kptA, Probable RNA 2'-phosphotransferase, Pseudomonas aeruginosa

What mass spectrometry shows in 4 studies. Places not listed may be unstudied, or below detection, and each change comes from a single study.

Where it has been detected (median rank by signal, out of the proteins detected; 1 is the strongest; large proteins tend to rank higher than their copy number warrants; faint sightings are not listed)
- cultured cells  rank 2300 of 4100 (3 studies, 2000 to 2700)
- cultured cells (Pseudomonas aeruginosa with Pseudomonas phage phiKZ)  rank 1900 of 2700 (1 study)

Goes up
- 10 µM D3 vs DMSO, in Pseudomonas aeruginosa PAO1 cells: 1.5× (n=4)